Cytoplasmic proteome of cultured bone marrow cells from Idh1/Npm1/Nras-mutant leukemic mice, vehicle 1 h (rows 1–429 of 7294)

Whole bone marrow was taken from mice carrying Idh1 R132H, Npm1c and Nras G12D mutations, which develop acute myeloid leukemia. Marrow from several mice was pooled, cultured overnight and then exposed to DMSO vehicle for 1 hour. A commercial kit split the cells into cytoplasmic and membrane fractions, and this page covers the cytoplasmic fraction.

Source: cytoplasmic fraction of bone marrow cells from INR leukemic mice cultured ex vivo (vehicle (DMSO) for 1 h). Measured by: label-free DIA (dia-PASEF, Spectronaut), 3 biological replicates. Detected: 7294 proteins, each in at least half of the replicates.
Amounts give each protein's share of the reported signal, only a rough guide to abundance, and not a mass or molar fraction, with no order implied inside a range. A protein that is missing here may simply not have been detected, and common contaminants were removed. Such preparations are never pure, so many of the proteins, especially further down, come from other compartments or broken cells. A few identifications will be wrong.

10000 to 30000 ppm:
gene,protein_name,usual_location
H4c1,Histone H4,nucleus and chromosome

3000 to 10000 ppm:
gene,description,usual_location
Actb,"Actin, cytoplasmic 1",cytoplasm and cytoskeleton
Arpc4,Actin-related protein 2/3 complex subunit 4,cytoplasm and cytoskeleton
Cfl1,Cofilin-1,nucleus and cytoplasm
Eef1a1,Elongation factor 1-alpha 1,cytoplasm and nucleus
Eef2,Elongation factor 2,cytoplasm and nucleus
Eno1,Alpha-enolase,cytoplasm and cell membrane
F13a1,Coagulation factor XIII A chain,cytoplasm and secreted
Flna,Filamin-A,cytoplasm and cell cortex
Gapdh,Glyceraldehyde-3-phosphate dehydrogenase,cytoplasm and cytosol
H1-3,Histone H1.3,nucleus and chromosome
H2ac4/H2ac6/H2ac7/…,Histone H2A type 1-B,nucleus and chromosome
H2bc7/H2bc3/H2bc12/…,Histone H2B type 1-F/J/L,nucleus and chromosome
H3c1,Histone H3.1,nucleus and chromosome
Hsp90ab1,Heat shock protein HSP 90-beta,cytoplasm and melanosome
Hspa8,Heat shock cognate 71 kDa protein,cytoplasm and melanosome
Lcp1,Plastin-2,cytoplasm and cytoskeleton
Ldha,L-lactate dehydrogenase A chain,cytoplasm
Ncl,Nucleolin,nucleus and nucleolus
Pfn1,Profilin-1,cytoplasm and cytoskeleton
Pkm,Pyruvate kinase PKM,cytoplasm and nucleus
Ppia,Peptidyl-prolyl cis-trans isomerase A,cytoplasm and secreted
Rdx,Radixin,cell membrane and cytoplasm
Rps18,Small ribosomal subunit protein uS13,cytoplasm
Rps3,Small ribosomal subunit protein uS3,cytoplasm and nucleus
Tagln2,Transgelin-2,
Tkt,Transketolase,
Tuba1b,Tubulin alpha-1B chain,cytoplasm and cytoskeleton
Tubb4b,Tubulin beta-4B chain,cytoplasm and cytoskeleton
Tubb5,Tubulin beta-5 chain,cytoplasm and cytoskeleton

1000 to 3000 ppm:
gene_name,name,usual_location
Abracl,Costars family protein ABRACL,
Actg1,"Actin, cytoplasmic 2",cytoplasm and cytoskeleton
Actr2,Actin-related protein 2,cytoplasm and cytoskeleton
Actr3,Actin-related protein 3,cytoplasm and cytoskeleton
Adss2,Adenylosuccinate synthetase isozyme 2,cytoplasm and mitochondrion
Ahcy,Adenosylhomocysteinase,cytoplasm and melanosome
Akr1a1,Aldo-keto reductase family 1 member A1,cytoplasm and cytosol
Akr1b1,Aldo-keto reductase family 1 member B1,cytoplasm
Alb,Albumin,secreted
Aldoa,Fructose-bisphosphate aldolase A,cytoplasm and myofibril
Anp32a,Acidic leucine-rich nuclear phosphoprotein 32 family member A,nucleus and cytoplasm
Anp32b,Acidic leucine-rich nuclear phosphoprotein 32 family member B,nucleus
Anxa1,Annexin A1,nucleus and cytoplasm
Anxa2,Annexin A2,secreted and extracellular space
Anxa5,Annexin A5,
Anxa6,Annexin A6,cytoplasm and melanosome
Aprt,Adenine phosphoribosyltransferase,cytoplasm
Arf1,ADP-ribosylation factor 1,Golgi and synapse
Arhgdia,Rho GDP-dissociation inhibitor 1,cytoplasm
Arhgdib,Rho GDP-dissociation inhibitor 2,cytoplasm and cytosol
Arpc1b,Actin-related protein 2/3 complex subunit 1B,cytoplasm and cytoskeleton
Arpc2,Actin-related protein 2/3 complex subunit 2,cytoplasm and cytoskeleton
Arpc3,Actin-related protein 2/3 complex subunit 3,cytoplasm and cytoskeleton
Arpc5,Actin-related protein 2/3 complex subunit 5,cytoplasm and cytoskeleton
Atic,Bifunctional purine biosynthesis protein ATIC,cytoplasm and cytosol
Calm1/Calm2/Calm3,Calmodulin-1,cytoplasm and cytoskeleton
Cap1,Adenylyl cyclase-associated protein 1,cell membrane
Capg,Macrophage-capping protein,nucleus and cytoplasm
Capza1,F-actin-capping protein subunit alpha-1,cytoplasm and cytoskeleton
Capza2,F-actin-capping protein subunit alpha-2,
Capzb,F-actin-capping protein subunit beta,cytoplasm and cytoskeleton
Cct2,T-complex protein 1 subunit beta,cytoplasm
Cct3,T-complex protein 1 subunit gamma,cytoplasm
Cct6a,T-complex protein 1 subunit zeta,cytoplasm
Chil3,Chitinase-like protein 3,secreted and rough endoplasmic reticulum lumen
Clic1,Chloride intracellular channel protein 1,nucleus and cytoplasm
Cltc,Clathrin heavy chain 1,cytoplasmic vesicle membrane and membrane
Cndp2,Cytosolic non-specific dipeptidase,cytoplasm
Coro1a,Coronin-1A,cytoplasm and cytoskeleton
Cotl1,Coactosin-like protein,cytoplasm and cytoskeleton
Ctsg,Cathepsin G,cell membrane and cytoplasmic granule
Cyrib,CYFIP-related Rac1 interactor B,membrane and mitochondrion
Dbi,Acyl-CoA-binding protein,endoplasmic reticulum and Golgi
Ddx17,Probable ATP-dependent RNA helicase DDX17,nucleus and nucleolus
Ddx3x,ATP-dependent RNA helicase DDX3X,cell membrane and nucleus
Ddx5,Probable ATP-dependent RNA helicase DDX5,nucleus and nucleolus
Dstn,Destrin,
Eef1g,Elongation factor 1-gamma,
Eif4a1,Eukaryotic initiation factor 4A-I,cytoplasm and perinuclear region
Eif4a2,Eukaryotic initiation factor 4A-II,
Eif5a,Eukaryotic translation initiation factor 5A-1,cytoplasm and nucleus
Fermt3,Fermitin family homolog 3,cell projection and podosome
Fus,RNA-binding protein FUS,nucleus
G6pdx,Glucose-6-phosphate 1-dehydrogenase X,cytoplasm and cytosol
Gda,Guanine deaminase,
Gdi2,Rab GDP dissociation inhibitor beta,cytoplasm and membrane
Gpi,Glucose-6-phosphate isomerase,cytoplasm and secreted
Gpx1,Glutathione peroxidase 1,cytoplasm and mitochondrion
Gsr,"Glutathione reductase, mitochondrial",mitochondrion and cytoplasm
Gstm1,Glutathione S-transferase Mu 1,cytoplasm
Gstm2,Glutathione S-transferase Mu 2,cytoplasm
Gsto1,Glutathione S-transferase omega-1,cytoplasm and cytosol
H1-1,Histone H1.1,nucleus and chromosome
H1-4,Histone H1.4,nucleus and chromosome
H1-5,Histone H1.5,nucleus and chromosome
Hcls1,Hematopoietic lineage cell-specific protein,mitochondrion
Hint1,Adenosine 5'-monophosphoramidase HINT1,cytoplasm and nucleus
Hmgb1,High mobility group protein B1,nucleus and cytoplasm
Hmgb2,High mobility group protein B2,nucleus and chromosome
Hnrnpa1,Heterogeneous nuclear ribonucleoprotein A1,nucleus and cytoplasm
Hnrnpa2b1,Heterogeneous nuclear ribonucleoproteins A2/B1,nucleus and nucleoplasm
Hnrnpa3,Heterogeneous nuclear ribonucleoprotein A3,nucleus
Hnrnpf,Heterogeneous nuclear ribonucleoprotein F,nucleus and nucleoplasm
Hnrnpk,Heterogeneous nuclear ribonucleoprotein K,cytoplasm and nucleus
Hprt1,Hypoxanthine-guanine phosphoribosyltransferase,cytoplasm
Hsp90aa1,Heat shock protein HSP 90-alpha,nucleus and cytoplasm
Hspa1l,Heat shock 70 kDa protein 1-like,
Iqgap1,Ras GTPase-activating-like protein IQGAP1,cell membrane and nucleus
Kctd12,BTB/POZ domain-containing protein KCTD12,presynaptic cell membrane and postsynaptic cell membrane
Lasp1,LIM and SH3 domain protein 1,cytoplasm and cell cortex
Lgals1,Galectin-1,secreted and extracellular space
Lgals3,Galectin-3,cytoplasm and nucleus
Lta4h,Leukotriene A-4 hydrolase,cytoplasm
Mcm5,DNA replication licensing factor MCM5,nucleus and chromosome
Mdh1,"Malate dehydrogenase, cytoplasmic",cytoplasm and cytosol
Mif,Macrophage migration inhibitory factor,secreted and cytoplasm
Mpo,Myeloperoxidase,lysosome
Msn,Moesin,cell membrane and cytoplasm
Myh9,Myosin-9,cytoplasm and cytoskeleton
Myl6,Myosin light polypeptide 6,
Nme1,Nucleoside diphosphate kinase A,cytoplasm and nucleus
Npm1,Nucleophosmin,nucleus and nucleolus
Ostf1,Osteoclast-stimulating factor 1,cytoplasm
Pa2g4,Proliferation-associated protein 2G4,cytoplasm and nucleus
Pabpc1,Polyadenylate-binding protein 1,cytoplasm and stress granule
Park7,Parkinson disease protein 7 homolog,cell membrane and cytoplasm
Pcna,Proliferating cell nuclear antigen,nucleus
Pebp1,Phosphatidylethanolamine-binding protein 1,cytoplasm
Pgam1,Phosphoglycerate mutase 1,
Pgd,"6-phosphogluconate dehydrogenase, decarboxylating",cytoplasm
Pgk1,Phosphoglycerate kinase 1,cytoplasm and cytosol
Pgls,6-phosphogluconolactonase,cytoplasm
Phgdh,D-3-phosphoglycerate dehydrogenase,
Plec,Plectin,cytoplasm and cytoskeleton
Pnp,Purine nucleoside phosphorylase,cytoplasm
Prdx1,Peroxiredoxin-1,cytoplasm
Prdx5,"Peroxiredoxin-5, mitochondrial",mitochondrion and cytoplasm
Prdx6,Peroxiredoxin-6,cytoplasm and lysosome
Psma1,Proteasome subunit alpha type-1,cytoplasm and nucleus
Psma7,Proteasome subunit alpha type-7,cytoplasm and nucleus
Psme1,Proteasome activator complex subunit 1,
Ptma,Prothymosin alpha,nucleus
Ptpn6,Tyrosine-protein phosphatase non-receptor type 6,cytoplasm and nucleus
Rac1,Ras-related C3 botulinum toxin substrate 1,cell membrane and melanosome
Rack1,Small ribosomal subunit protein RACK1,cell membrane and cytoplasm
Ran,GTP-binding nuclear protein Ran,nucleus and cytoplasm
Rbm3,RNA-binding protein 3,nucleus and cytoplasm
Rnh1,Ribonuclease inhibitor,cytoplasm and nucleus
Rpl10,Large ribosomal subunit protein uL16,cytoplasm
Rpl10a,Large ribosomal subunit protein uL1,cytoplasm
Rpl11,Large ribosomal subunit protein uL5,nucleus and nucleolus
Rpl12,Large ribosomal subunit protein uL11,cytoplasm
Rpl13,Large ribosomal subunit protein eL13,cytoplasm
Rpl13a,Large ribosomal subunit protein uL13,cytoplasm
Rpl14,Large ribosomal subunit protein eL14,cytoplasm
Rpl15,Large ribosomal subunit protein eL15,cytoplasm
Rpl17,Large ribosomal subunit protein uL22,cytoplasm
Rpl18,Large ribosomal subunit protein eL18,cytoplasm and cytosol
Rpl19,Large ribosomal subunit protein eL19,cytoplasm
Rpl22,Large ribosomal subunit protein eL22,cytoplasm
Rpl23a,Large ribosomal subunit protein uL23,cytoplasm and nucleus
Rpl24,Large ribosomal subunit protein eL24,cytoplasm
Rpl26,Large ribosomal subunit protein uL24,cytoplasm
Rpl27,Large ribosomal subunit protein eL27,cytoplasm and cytosol
Rpl27a,Large ribosomal subunit protein uL15,cytoplasm
Rpl28,Large ribosomal subunit protein eL28,cytoplasm
Rpl3,Large ribosomal subunit protein uL3,nucleus and nucleolus
Rpl31,Large ribosomal subunit protein eL31,cytoplasm
Rpl35,Large ribosomal subunit protein uL29,cytoplasm
Rpl35a,Large ribosomal subunit protein eL33,cytoplasm
Rpl36,Large ribosomal subunit protein eL36,cytoplasm and cytosol
Rpl4,Large ribosomal subunit protein uL4,cytoplasm
Rpl5,Large ribosomal subunit protein uL18,cytoplasm and nucleus
Rpl6,Large ribosomal subunit protein eL6,cytoplasm and cytosol
Rpl7,Large ribosomal subunit protein uL30,cytoplasm
Rpl7a,Large ribosomal subunit protein eL8,cytoplasm
Rpl8,Large ribosomal subunit protein uL2,cytoplasm
Rpl9,Large ribosomal subunit protein uL6,cytoplasm
Rplp0,Large ribosomal subunit protein uL10,nucleus and cytoplasm
Rplp1,Large ribosomal subunit protein P1,
Rplp2,Large ribosomal subunit protein P2,
Rps10,Small ribosomal subunit protein eS10,cytoplasm and nucleus
Rps11,Small ribosomal subunit protein uS17,cytoplasm and nucleus
Rps12,Small ribosomal subunit protein eS12,nucleus and nucleolus
Rps13,Small ribosomal subunit protein uS15,cytoplasm and nucleus
Rps14,Small ribosomal subunit protein uS11,cytoplasm and nucleus
Rps15,Small ribosomal subunit protein uS19,cytoplasm
Rps15a,Small ribosomal subunit protein uS8,cytoplasm and nucleus
Rps16,Small ribosomal subunit protein uS9,cytoplasm and nucleus
Rps19,Small ribosomal subunit protein eS19,cytoplasm and nucleus
Rps2,Small ribosomal subunit protein uS5,cytoplasm and nucleus
Rps20,Small ribosomal subunit protein uS10,cytoplasm
Rps21,Small ribosomal subunit protein eS21,cytoplasm and cytosol
Rps25,Small ribosomal subunit protein eS25,cytoplasm
Rps27a,Ubiquitin-ribosomal protein eS31 fusion protein,cytoplasm and nucleus
Rps28,Small ribosomal subunit protein eS28,cytoplasm and cytosol
Rps3a,Small ribosomal subunit protein eS1,cytoplasm and nucleus
Rps4x,Small ribosomal subunit protein eS4,cytoplasm and nucleus
Rps5,Small ribosomal subunit protein uS7,cytoplasm and nucleus
Rps6,Small ribosomal subunit protein eS6,cytoplasm and nucleus
Rps7,Small ribosomal subunit protein eS7,cytoplasm and cytoskeleton
Rps8,Small ribosomal subunit protein eS8,cytoplasm and membrane
Rps9,Small ribosomal subunit protein uS4,cytoplasm and nucleus
Rpsa,Small ribosomal subunit protein uS2,cell membrane and cytoplasm
S100a10,Protein S100-A10,
S100a11,Protein S100-A11,cytoplasm and nucleus
S100a4,Protein S100-A4,secreted and nucleus
S100a6,Protein S100-A6,nucleus and cytoplasm
S100a9,Protein S100-A9,secreted and cytoplasm
Serpinb1a,Leukocyte elastase inhibitor A,secreted and cytoplasm
Set,Protein SET,cytoplasm and cytosol
Sh3bgrl3,SH3 domain-binding glutamic acid-rich-like protein 3,cytoplasm and cytosol
Srsf2,Serine/arginine-rich splicing factor 2,nucleus and nucleoplasm
Srsf3,Serine/arginine-rich splicing factor 3,nucleus and cytoplasm
Stmn1,Stathmin,cytoplasm and cytoskeleton
Syncrip,Heterogeneous nuclear ribonucleoprotein Q,nucleus and nucleoplasm
Taldo1,Transaldolase,nucleus and cytoplasm
Tcp1,T-complex protein 1 subunit alpha,cytoplasm and cytosol
Tln1,Talin-1,cell projection and ruffle membrane
Tmsb4x,Thymosin beta-4,cytoplasm and cytoskeleton
Tpi1,Triosephosphate isomerase,cytoplasm
Tpm1,Tropomyosin alpha-1 chain,cytoplasm and cytoskeleton
Tpm3,Tropomyosin alpha-3 chain,cytoplasm and cytoskeleton
Tuba4a,Tubulin alpha-4A chain,cytoplasm and cytoskeleton
Tubb2a,Tubulin beta-2A chain,cytoplasm and cytoskeleton
Txn,Thioredoxin,nucleus and cytoplasm
Uba1,Ubiquitin-like modifier-activating enzyme 1,cytoplasm and mitochondrion
Ube2v1,Ubiquitin-conjugating enzyme E2 variant 1,nucleus
Vcp,Transitional endoplasmic reticulum ATPase,cytoplasm and cytosol
Vim,Vimentin,cytoplasm and cytoskeleton
Wdr1,WD repeat-containing protein 1,cytoplasm and cytoskeleton
Ywhab,14-3-3 protein beta/alpha,cytoplasm and melanosome
Ywhae,14-3-3 protein epsilon,nucleus and cytoplasm
Ywhag,14-3-3 protein gamma,cytoplasm and cytosol
Ywhaz,14-3-3 protein zeta/delta,cytoplasm and melanosome

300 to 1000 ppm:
gene,name,usual_location
Acot7,Cytosolic acyl coenzyme A thioester hydrolase,cytoplasm and cytosol
Acta1,"Actin, alpha skeletal muscle",cytoplasm and cytoskeleton
Actn1,Alpha-actinin-1,cytoplasm and cytoskeleton
Actn4,Alpha-actinin-4,nucleus and cytoplasm
Adss1,Adenylosuccinate synthetase isozyme 1,cytoplasm and membrane
Ahsa1,Activator of 90 kDa heat shock protein ATPase homolog 1,cytoplasm and cytosol
Aldh9a1,4-trimethylaminobutyraldehyde dehydrogenase,cytoplasm and cytosol
Alkbh3,Alpha-ketoglutarate-dependent dioxygenase alkB homolog 3,nucleus and cytoplasm
Anp32e,Acidic leucine-rich nuclear phosphoprotein 32 family member E,cytoplasm and nucleus
Anxa3,Annexin A3,
Anxa4,Annexin A4,zymogen granule membrane
Ass1,Argininosuccinate synthase,cytoplasm and cytosol
Atox1,Copper transport protein ATOX1,
Atp6v1a,V-type proton ATPase catalytic subunit A,cytoplasm and cytosol
Atp6v1b2,"V-type proton ATPase subunit B, brain isoform",apical cell membrane and melanosome
Banf1,Barrier-to-autointegration factor,nucleus and chromosome
Bzw1,eIF5-mimic protein 2,
Caprin1,Caprin-1,cytoplasm and cytoplasmic ribonucleoprotein granule
Cct4,T-complex protein 1 subunit delta,cytoplasm and melanosome
Cct5,T-complex protein 1 subunit epsilon,cytoplasm and cytoskeleton
Cct7,T-complex protein 1 subunit eta,cytoplasm
Cct8,T-complex protein 1 subunit theta,cytoplasm and cytoskeleton
Cdc37,Hsp90 co-chaperone Cdc37,cytoplasm
Cdc42,Cell division control protein 42 homolog,cell membrane and midbody
Ckb,Creatine kinase B-type,cytoplasm and cytosol
Cmpk1,UMP-CMP kinase,nucleus and cytoplasm
Coro7,Coronin-7,Golgi and cytoplasmic vesicle
Cpne3,Copine-3,nucleus and cytoplasm
Cse1l,Exportin-2,cytoplasm and nucleus
Cstb,Cystatin-B,cytoplasm
Ctsz,Cathepsin Z,lysosome
Cycs,"Cytochrome c, somatic",mitochondrion
Dars1,"Aspartate--tRNA ligase, cytoplasmic",cytoplasm
Dbnl,Drebrin-like protein,cytoplasm and cytoskeleton
Ddt,D-dopachrome decarboxylase,cytoplasm
Ddx39a,ATP-dependent RNA helicase DDX39A,nucleus and cytoplasm
Dhfr,Dihydrofolate reductase,mitochondrion and cytoplasm
Dhx9,ATP-dependent RNA helicase A,nucleus and nucleoplasm
Dpysl2,Dihydropyrimidinase-related protein 2,cytoplasm and cytosol
Eef1b,Elongation factor 1-beta,
Eef1d,Elongation factor 1-delta,nucleus
Efhd2,EF-hand domain-containing protein D2,membrane raft
Eif2s1,Eukaryotic translation initiation factor 2 subunit 1,cytoplasm and stress granule
Eif2s3x,"Eukaryotic translation initiation factor 2 subunit 3, X-linked",cytoplasm and cytosol
Eif3a,Eukaryotic translation initiation factor 3 subunit A,cytoplasm and cytoskeleton
Eif3b,Eukaryotic translation initiation factor 3 subunit B,cytoplasm and stress granule
Eif3c,Eukaryotic translation initiation factor 3 subunit C,cytoplasm
Eif3e,Eukaryotic translation initiation factor 3 subunit E,cytoplasm and nucleus
Eif3f,Eukaryotic translation initiation factor 3 subunit F,cytoplasm
Eif4h,Eukaryotic translation initiation factor 4H,cytoplasm and perinuclear region
Esd,S-formylglutathione hydrolase,cytoplasm and cytoplasmic vesicle
Etf1,Eukaryotic peptide chain release factor subunit 1,cytoplasm
Ewsr1,RNA-binding protein EWS,nucleus and cytoplasm
Fabp5,Fatty acid-binding protein 5,cytoplasm and nucleus
Fasn,Fatty acid synthase,cytoplasm and melanosome
Fbp1,"Fructose-1,6-bisphosphatase 1",
Fdps,Farnesyl pyrophosphate synthase,cytoplasm
Fen1,Flap endonuclease 1,nucleus and nucleolus
Fkbp1a,Peptidyl-prolyl cis-trans isomerase FKBP1A,cytoplasm and cytosol
Fkbp5,Peptidyl-prolyl cis-trans isomerase FKBP5,cytoplasm and nucleus
G3bp1,Ras GTPase-activating protein-binding protein 1,cytoplasm and cytosol
Gabpb1,GA-binding protein subunit beta-1,nucleus
Galk1,Galactokinase,
Gars1,Glycine--tRNA ligase,cytoplasm and mitochondrion
Gart,Trifunctional purine biosynthetic protein adenosine-3,
Gm2a,Ganglioside GM2 activator,lysosome
Gmfg,Glia maturation factor gamma,
Gnai2,Guanine nucleotide-binding protein G(i) subunit alpha-2,cytoplasm and cytoskeleton
Grb2,Growth factor receptor-bound protein 2,nucleus and cytoplasm
Gsn,Gelsolin,cytoplasm and cytoskeleton
Gstm3,Glutathione S-transferase Mu 3,cytoplasm
Gstp1,Glutathione S-transferase P 1,cytoplasm and mitochondrion
H1-2,Histone H1.2,nucleus and chromosome
Hba,Hemoglobin subunit alpha,
Hbb-b1,Hemoglobin subunit beta-1,
Hdgf,Hepatoma-derived growth factor,nucleus and cytoplasm
Hk3,Hexokinase-3,
Hnrnpab,Heterogeneous nuclear ribonucleoprotein A/B,nucleus and cytoplasm
Hnrnph1,Heterogeneous nuclear ribonucleoprotein H,nucleus and nucleoplasm
Hnrnpu,Heterogeneous nuclear ribonucleoprotein U,nucleus and chromosome
Hspa4,Heat shock 70 kDa protein 4,cytoplasm
Ide,Insulin-degrading enzyme,cytoplasm and cytosol
Idh1,Isocitrate dehydrogenase [NADP] cytoplasmic,cytoplasm and cytosol
Impdh2,Inosine-5'-monophosphate dehydrogenase 2,cytoplasm and nucleus
Inpp5d,"Phosphatidylinositol 3,4,5-trisphosphate 5-phosphatase 1",cytoplasm and cell membrane
Kars1,Lysine--tRNA ligase,cytoplasm and cytosol
Kpnb1,Importin subunit beta-1,cytoplasm and nucleus
Lsp1,Lymphocyte-specific protein 1,cell membrane
Lyz2,Lysozyme C-2,secreted
Mapk1,Mitogen-activated protein kinase 1,cytoplasm and cytoskeleton
Mat2a,S-adenosylmethionine synthase isoform type-2,
Mcm2,DNA replication licensing factor MCM2,nucleus and chromosome
Mcm3,DNA replication licensing factor MCM3,nucleus and chromosome
Mcm6,DNA replication licensing factor MCM6,nucleus and chromosome
Mcm7,DNA replication licensing factor MCM7,nucleus and chromosome
Myh11,Myosin-11,melanosome and cytoplasm
Myl12b,Myosin regulatory light chain 12B,
Myo15a,Unconventional myosin-XV,cell projection and stereocilium
Naca,"Nascent polypeptide-associated complex subunit alpha, muscle-specific form",cytoplasm and nucleus
Nans,N-acetylneuraminate-9-phosphate synthase,cytoplasm
Nap1l1,Nucleosome assembly protein 1-like 1,nucleus and cytoplasm
Nap1l4,Nucleosome assembly protein 1-like 4,nucleus and cytoplasm
Nars1,"Asparagine--tRNA ligase, cytoplasmic",cytoplasm
Ncf1,Neutrophil cytosol factor 1,cytoplasm and cytosol
Ncf2,Neutrophil cytosol factor 2,cytoplasm
Ncf4,Neutrophil cytosol factor 4,cytoplasm and cytosol
Nherf1,Na(+)/H(+) exchange regulatory cofactor NHE-RF1,cytoplasm and apical cell membrane
Nme2,Nucleoside diphosphate kinase B,cytoplasm and cell projection
Nt5c,"5'(3')-deoxyribonucleotidase, cytosolic type",cytoplasm
Nudc,Nuclear migration protein nudC,cytoplasm and cytoskeleton
Nup85,Nuclear pore complex protein Nup85,nucleus and nuclear pore complex
Ola1,Obg-like ATPase 1,cytoplasm and nucleus
Otub1,Ubiquitin thioesterase OTUB1,cytoplasm
Padi2,Protein-arginine deiminase type-2,cytoplasm
Paics,Bifunctional phosphoribosylaminoimidazole carboxylase/phosphoribosylaminoimidazole succinocarboxamide synthetase,
Pak2,Serine/threonine-protein kinase PAK 2,cytoplasm and nucleus
Pcbp1,Poly(rC)-binding protein 1,nucleus and cytoplasm
Pcbp2,Poly(rC)-binding protein 2,nucleus and cytoplasm
Pfkp,"ATP-dependent 6-phosphofructokinase, platelet type",cytoplasm
Pld4,5'-3' exonuclease PLD4,endoplasmic reticulum and Golgi
Plek,Pleckstrin,
Ppp2cb,Serine/threonine-protein phosphatase 2A catalytic subunit beta isoform,cytoplasm and nucleus
Ppp2r1a,Serine/threonine-protein phosphatase 2A 65 kDa regulatory subunit A alpha isoform,cytoplasm and nucleus
Prdx2,Peroxiredoxin-2,cytoplasm
Prkcd,Protein kinase C delta type,cytoplasm and perinuclear region
Psap,Prosaposin,secreted and lysosome
Psat1,Phosphoserine aminotransferase,
Psma2,Proteasome subunit alpha type-2,cytoplasm and nucleus
Psma3,Proteasome subunit alpha type-3,cytoplasm and nucleus
Psma4,Proteasome subunit alpha type-4,cytoplasm and nucleus
Psma5,Proteasome subunit alpha type-5,cytoplasm and nucleus
Psma6,Proteasome subunit alpha type-6,cytoplasm and nucleus
Psmb1,Proteasome subunit beta type-1,cytoplasm and nucleus
Psmb10,Proteasome subunit beta type-10,cytoplasm and nucleus
Psmb2,Proteasome subunit beta type-2,cytoplasm and nucleus
Psmb3,Proteasome subunit beta type-3,cytoplasm and nucleus
Psmb4,Proteasome subunit beta type-4,cytoplasm and nucleus
Psmb8,Proteasome subunit beta type-8,cytoplasm and nucleus
Psmc1,26S proteasome regulatory subunit 4,cytoplasm and nucleus
Psmc3,26S proteasome regulatory subunit 6A,cytoplasm and nucleus
Psmc5,26S proteasome regulatory subunit 8,cytoplasm and nucleus
Psmd11,26S proteasome non-ATPase regulatory subunit 11,
Psmd2,26S proteasome non-ATPase regulatory subunit 2,
Psmd7,26S proteasome non-ATPase regulatory subunit 7,
Psme2,Proteasome activator complex subunit 2,
Pycard,Apoptosis-associated speck-like protein containing a CARD,cytoplasm and inflammasome
Pygb,"Glycogen phosphorylase, brain form",
Pygl,"Glycogen phosphorylase, liver form",cytoplasm and cytosol
Rac2,Ras-related C3 botulinum toxin substrate 2,cytoplasm and membrane
Ranbp1,Ran-specific GTPase-activating protein,
Rbbp7,Histone-binding protein RBBP7,nucleus
Rcc2,Protein RCC2,nucleus and nucleolus
Rhoa,Transforming protein RhoA,cell membrane and cytoplasm
Rpl18a,Large ribosomal subunit protein eL20,cytoplasm
Rpl21,Large ribosomal subunit protein eL21,cytoplasm and cytosol
Rpl30,Large ribosomal subunit protein eL30,cytoplasm
Rpl32,Large ribosomal subunit protein eL32,cytoplasm
Rpl34,Large ribosomal subunit protein eL34,cytoplasm and cytosol
Rps17,Small ribosomal subunit protein eS17,cytoplasm and nucleus
Rps23,Small ribosomal subunit protein uS12,cytoplasm and cytosol
Rps24,Small ribosomal subunit protein eS24,cytoplasm and nucleus
Ruvbl1,RuvB-like 1,nucleus and nucleoplasm
Samhd1,Deoxynucleoside triphosphate triphosphohydrolase SAMHD1,nucleus and chromosome
Serbp1,SERPINE1 mRNA-binding protein 1,cytoplasm and nucleus
Sh3bgrl,Adapter Sh3bgrl,cytoplasm and cytosol
Snrpa,U1 small nuclear ribonucleoprotein A,nucleus
Snrpb,Small nuclear ribonucleoprotein-associated protein B,cytoplasm and cytosol
Snrpd3,Small nuclear ribonucleoprotein Sm D3,cytoplasm and cytosol
Snrpe,Small nuclear ribonucleoprotein E,cytoplasm and cytosol
Snrpg,Small nuclear ribonucleoprotein G,cytoplasm and cytosol
Snx2,Sorting nexin-2,early endosome membrane and cell projection
Sod1,Superoxide dismutase [Cu-Zn],cytoplasm and nucleus
Sri,Sorcin,cytoplasm and sarcoplasmic reticulum membrane
Srm,Spermidine synthase,
Srsf1,Serine/arginine-rich splicing factor 1,cytoplasm and nucleus
Srsf6,Serine/arginine-rich splicing factor 6,nucleus
Ssb,Lupus La protein homolog,nucleus
St13,Hsc70-interacting protein,cytoplasm
Stip1,Stress-induced-phosphoprotein 1,cytoplasm and nucleus
Sub1,Activated RNA polymerase II transcriptional coactivator p15,nucleus
Sugt1,Protein SGT1 homolog,cytoplasm and nucleus
Tpt1,Translationally-controlled tumor protein,cytoplasm
Trim28,Transcription intermediary factor 1-beta,nucleus
Txnl1,Thioredoxin-like protein 1,cytoplasm and nucleus
Uap1l1,UDP-N-acetylhexosamine pyrophosphorylase-like protein 1,
Ube2i,SUMO-conjugating enzyme UBC9,nucleus and cytoplasm
Ube2l3,Ubiquitin-conjugating enzyme E2 L3,nucleus and cytoplasm
Ube2n,Ubiquitin-conjugating enzyme E2 N,nucleus and cytoplasm
Usp5,Ubiquitin carboxyl-terminal hydrolase 5,cytoplasm and stress granule
Vars1,Valine--tRNA ligase,
Vcl,Vinculin,cell membrane and cell junction
Vwa5a,von Willebrand factor A domain-containing protein 5A,
Xdh,Xanthine dehydrogenase/oxidase,cytoplasm and peroxisome
Ywhah,14-3-3 protein eta,cytoplasm

Glycolytic enzymes, chaperones, cytoskeletal proteins and ribosomal proteins lead the list, as expected for cytosol. Core histones also rank near the top, so this kit fraction carries some nuclear material. Coagulation factor XIII A and Chil3 reflect the myeloid cells in marrow.